**Gallus gallus DAB2, PID domain-containing protein**

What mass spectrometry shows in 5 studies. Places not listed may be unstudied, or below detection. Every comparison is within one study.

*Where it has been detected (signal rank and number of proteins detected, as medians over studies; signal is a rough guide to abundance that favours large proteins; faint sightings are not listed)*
- liver; #1900 of 5300 (1 study)
- embryonic fibroblasts; #1300 of 2300 (1 study)
- chondrogenic micromass culture; #2700 of 5900 (1 study)
- brain; #3400 of 6300 (1 study)

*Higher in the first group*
- day 15 vs day 1 of chondrogenic culture — chondrogenic micromass cultures from chicken embryonic limb bud chondroprogenitor cells — 2-fold (n=3)
- day 6 vs day 1 of chondrogenic culture — chondrogenic micromass cultures from chicken embryonic limb bud chondroprogenitor cells — 2.3-fold (n=3)

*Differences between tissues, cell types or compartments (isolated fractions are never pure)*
- migrasomes (trypsin) vs cell body — Gallus gallus embryo cells — 1.3-fold lower (n=2)